Title: Lipid changes in human K562 cells after 24 h of 1000 nM methotrexate (negative-mode LC-MS)

Methotrexate blocks dihydrofolate reductase, which limits purine and thymidylate synthesis and halts cell proliferation. K562 chronic myeloid leukemia cells were exposed to 1000 nM methotrexate or saline vehicle for 24 hours. Lipids were then measured by reversed-phase LC-MS in negative ion mode.

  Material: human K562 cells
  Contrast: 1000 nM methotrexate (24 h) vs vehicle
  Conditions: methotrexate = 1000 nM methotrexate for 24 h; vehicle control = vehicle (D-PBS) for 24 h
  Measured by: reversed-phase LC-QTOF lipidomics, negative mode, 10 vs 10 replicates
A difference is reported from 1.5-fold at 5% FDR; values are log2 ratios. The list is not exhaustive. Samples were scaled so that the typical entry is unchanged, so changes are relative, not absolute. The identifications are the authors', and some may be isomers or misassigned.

Of 208 compounds compared, 26 were higher and 37 lower in “methotrexate” than in “vehicle control”.

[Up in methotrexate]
Arachidonic acid: +3.2, 10/10 agree; EPA: +2.5, 10/10 agree; DHA: +2.5, 10/10 agree; FA 20:2: +2.1, 10/10 agree; FA 20:3: +2.0, 10/10 agree; FA 22:2: +1.9, 10/10 agree; PG 18:1_22:2: +1.8, 10/10 agree; Dihomo-gamma-linolenic acid: +1.8, 10/10 agree; PG 18:1_20:2: +1.5, 10/10 agree; Palmitoleic acid: +1.3, 10/10 agree; FA 18:2: +1.3, 10/10 agree; FA 20:1: +1.3, 10/10 agree; FA 18:1: +1.1, 10/10 agree; PG 18:1_22:6: +1.0, 10/10 agree; PG 18:1_18:2: +0.9, 10/10 agree; Cer 38:1: +0.9, 10/10 agree; PG 18:1_20:1: +0.9, 9/10 agree; PC 33:2: +0.9, 9/10 agree; Cer 32:1;O2: +0.7, 10/10 agree; LPC 20:4: +0.7, 10/10 agree; PE O-18:2/20:5: +0.7, 10/10 agree; Cer 36:1;O2: +0.7, 10/10 agree; Cer 40:1;O2: +0.7, 10/10 agree; LPE 20:4: +0.7, 10/10 agree; Cer 34:0;O2: +0.6, 10/10 agree; LPE 22:6: +0.6, 10/10 agree.

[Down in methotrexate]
PI 16:0_16:0: -3.8, 10/10 agree; PI 16:0_18:0: -3.0, 10/10 agree; PI 18:0_18:0: -2.6, 10/10 agree; PI 16:0_16:1: -2.5, 10/10 agree; PG 32:0: -1.9, 10/10 agree; PC 35:2: -1.8, 10/10 agree; PI 18:0_20:1: -1.8, 10/10 agree; PC 32:2: -1.7, 10/10 agree; LPC 14:0: -1.7, 10/10 agree; PI 18:0_22:1: -1.7, 10/10 agree; LPE 16:0: -1.6, 10/10 agree; PC O-16:0/16:0: -1.6, 10/10 agree; FA 26:0: -1.5, 10/10 agree; PC 32:0: -1.5, 10/10 agree; PI 16:1_18:1: -1.5, 10/10 agree; LPC 16:1: -1.4, 10/10 agree; PI 16:0_18:1: -1.4, 10/10 agree; PC 34:0: -1.4, 10/10 agree; PG 14:0_18:1: -1.3, 10/10 agree; LPE 18:0: -1.3, 10/10 agree; PC 40:6: -1.3, 10/10 agree; PS 16:0_18:1: -1.2, 10/10 agree.
LPC 18:0: -1.2, 10/10 agree; LPC 16:0: -1.2, 10/10 agree; PG 16:0_18:1: -1.2, 10/10 agree; PC O-18:0/16:0: -1.0, 10/10 agree; PI 18:0_18:1: -1.0, 10/10 agree; PC 32:1: -1.0, 10/10 agree; PC O-16:0/16:1: -0.9, 10/10 agree; PI 18:0_24:2: -0.9, 10/10 agree; PI 18:1_18:1: -0.9, 10/10 agree; PE 34:1: -0.8, 10/10 agree; PE 34:2: -0.8, 10/10 agree; PE O-16:1/16:1: -0.7, 10/10 agree; PG 16:1_18:1: -0.7, 10/10 agree; PC 34:2: -0.7, 10/10 agree; PC 34:3: -0.6, 10/10 agree.

Most free fatty acids rise with treatment, especially polyunsaturated ones such as arachidonic acid, EPA and DHA, though the very-long-chain saturated FA 26:0 falls; several ceramides rise as well. Saturated phosphatidylinositols such as PI 16:0_16:0 and PI 16:0_18:0 fall most strongly, together with saturated lysophospholipids. This pattern points to remodelling of membrane phospholipids when growth is inhibited.